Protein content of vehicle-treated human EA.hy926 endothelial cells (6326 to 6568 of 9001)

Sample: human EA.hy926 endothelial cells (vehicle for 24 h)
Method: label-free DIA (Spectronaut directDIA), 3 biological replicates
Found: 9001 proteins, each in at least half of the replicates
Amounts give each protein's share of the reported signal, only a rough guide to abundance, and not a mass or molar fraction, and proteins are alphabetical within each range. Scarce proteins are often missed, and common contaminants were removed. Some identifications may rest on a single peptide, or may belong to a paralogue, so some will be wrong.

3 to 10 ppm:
gene	protein_id
A0A804HHU9	A0A804HHU9
A8K0P2	A8K0P2
ABCB1	P08183
ACOX1	Q15067
ADAMTS1	Q9UHI8
ADARB1	P78563
AKTIP	Q9H8T0
ALMS1	Q8TCU4
ALS2CL	Q60I27
AMACR	Q9UHK6
ANAPC13	Q9BS18
ANGEL2	Q5VTE6
ANKRD16	Q6P6B7
ARIH2	O95376
ARL6IP6	Q8N6S5
ASPM	Q8IZT6
ATG9A	Q7Z3C6
ATP13A3	A0A2R8Y635
ATP5F1C	P36542
B2R4A2	B2R4A2
B3KWD0	B3KWD0
B4DJ76	B4DJ76
B4DV95	B4DV95
B4DYV5	B4DYV5
BDP1	A6H8Y1
BMPR1A	P36894
C15orf39	Q6ZRI6
C1orf43	Q9BWL3
CA13	Q8N1Q1
CAPN15	O75808
CCDC15	Q0P6D6
CCDC186	Q7Z3E2
CCDC85B	Q15834
CCNQ	Q8N1B3
CD276	Q5ZPR3
CDC25C	P30307
CDC42EP5	Q6NZY7
CDH13	P55290
CDK5RAP2	Q96SN8
CDK6	Q00534
CENPH	Q9H3R5
CENPV	A0A0M3HER2
CEP128	Q6ZU80
CEP290	O15078
CEP85	H7BZW2
CHAC2	Q8WUX2
CHD9	Q3L8U1
CIB1	Q99828
CLCN4	P51793
CLDN11	O75508
CLK2	P49760
CLN3	Q13286
CLSPN	Q9HAW4
CNOT11	Q9UKZ1
COG3	Q96JB2
COL4A2	P08572
CPEB4	Q17RY0
CTDSP2	O14595
CTH	P32929
DBR1	Q9UK59
DCUN1D3	Q8IWE4
DDX60L	Q5H9U9
DENND5B	Q6ZUT9
DHDDS	Q86SQ9
DHRS7B	Q6IAN0
DIP2A	Q14689
DKFZp686A13234	Q6MZS5
DKFZp686M0619	Q5HYD9
DNAJC30	Q96LL9
DROSHA	Q9NRR4
DTNA	A0A7P0T8G2
DYRK1A	A0A2R8Y6I6
EDRF1	Q3B7T1
EIF2AK3	Q9NZJ5
ENGASE	Q8NFI3
ENOSF1	Q7L5Y1
EXOSC8	Q96B26
FAAP100	Q0VG06
FAM167A	A0AAG2UYC2
FAM193A	A0A1B0GVL4
FBXL19	Q6PCT2
FBXO4	Q9UKT5
FGGY	Q96C11
FUNDC2	Q9BWH2
FZR1	Q9UM11
GFOD1	Q9NXC2
GLRX2	Q9NS18
GNAI3	P08754
GPRC5B	Q9NZH0
GPRIN1	Q7Z2K8
GSTA4	O15217
HERC1	Q15751
HJURP	Q8NCD3
HSD17B8	Q92506
ICAM1	Q5NKV8
IFI27L2	Q9H2X8
IFRD2	Q12894
IFT172	Q9UG01
IFT20	Q8IY31
IKBKB	O14920
IL1R1	P14778
IMPA2	O14732
INO80B	Q9C086
INPP4B	O15327
ITGA1	P56199
JAG1	P78504
JMY	Q8N9B5
KANSL2	Q9H9L4
KATNBL1	Q9H079
KCNJ2	P63252
KCTD2	Q14681
KCTD9	Q7L273
KDSR	Q06136
KHNYN	O15037
KLHDC2	Q9Y2U9
KLHL22	Q53GT1
KLHL5	Q96PQ7
KYAT1	Q16773
LARP6	Q9BRS8
LIN52	Q52LA3
LPGAT1	Q92604
MAD2L1BP	Q15013
MAF1	Q9H063
MAK	A0A6Q8PG01
MAP2K7	O14733
MARF1	Q9Y4F3
MBD1	Q9UIS9
MCC	P23508
MDM1	Q8TC05
MED21	Q13503
METTL18	O95568
MEX3D	Q86XN8
MINK1	Q8N4C8
MON1B	Q7L1V2
MPC2	O95563
MPV17L2	Q567V2
MPZL2	O60487
MRPL43	Q8N983
MRTFA	A0A494BZX7
MTRR	Q9UBK8
MVK	Q03426
NACC2	Q96BF6
NAT9	J3QLF4
NAXD	Q8IW45
NFYA	P23511
NHSL3	Q9P206
NT5C3B	Q969T7
OGFOD2	Q6N063
OGFOD3	Q6PK18
OGFRL1	Q5TC84
ORMDL2	Q53FV1
PARP12	Q9H0J9
PCMTD2	Q9NV79
PDK2	Q15119
PDXP	Q96GD0
PEX10	O60683
PEX13	Q92968
PGS1	Q32NB8
PHKA2	P46019
PIKFYVE	Q9Y2I7
PINX1	Q96BK5
PIP4P1	Q86T03
PKIA	P61925
PLCG2	P16885
PLEKHA3	Q9HB20
PNISR	Q8TF01
POMK	Q9H5K3
PPM1H	Q9ULR3
PRMT7	A0A6Q8PFP4
PRXL2B	Q8TBF2
PSMC3IP	Q9P2W1
PTPRE	P23469
PYCARD	Q9ULZ3
PYROXD1	Q8WU10
Q7L7W2	Q7L7W2
RAD17	O75943
REL	Q04864
RFX2	P48378
RIC8B	Q9NVN3
RILP	Q96NA2
RNF216	Q9NWF9
RNF5	Q99942
RPAP2	Q8IXW5
RPS6KA1	Q15418
SAMD9L	Q8IVG5
SASS6	Q6UVJ0
SCUBE2	Q9NQ36
SETMAR	Q53H47
SFT2D3	Q587I9
SGO1	Q5FBB7
SH2B3	Q9UQQ2
SH3BP2	P78314
SLC18B1	Q6NT16
SLC19A2	O60779
SLC25A14	O95258
SLC25A15	Q9Y619
SLC38A5	Q8WUX1
SLC4A7	Q9Y6M7
SLITRK1	Q96PX8
SNAPC1	Q16533
SNAPC5	O75971
SNX30	Q5VWJ9
SPIN1	Q9Y657
STIM2	Q9P246
STRIP2	Q9ULQ0
STXBP5	Q5T5C0
SUPT4H1	P63272
SUV39H1	O43463
SYDE1	Q6ZW31
SYT11	Q9BT88
TADA1	Q96BN2
TADA2A	O75478
TAF5L	O75529
TCEA2	Q15560
TECPR2	O15040
THAP11	Q96EK4
TMEM115	Q12893
TMEM161A	Q9NX61
TMEM67	Q5HYA8
TMEM68	Q96MH6
TMLHE	Q9NVH6
TNFAIP1	Q13829
TNFRSF10D	Q9UBN6
TNRC6A	Q8NDV7
TPRN	Q4KMQ1
TRAF3	Q13114
TRAPPC10	P48553
TUBE1	Q9UJT0
TUT7	Q5VYS8
U31	A0A126LAX2
UBL5	Q9BZL1
VAMP4	O75379
VRK3	Q8IV63
WASHC2A	Q641Q2
WIPF1	O43516
WWC3	Q9ULE0
WWOX	Q9NZC7
WWP2	O00308
YAF2	Q8IY57
ZMYM2	Q9UBW7
ZNF444	Q8N0Y2
ZNF592	Q92610
ZNF800	Q2TB10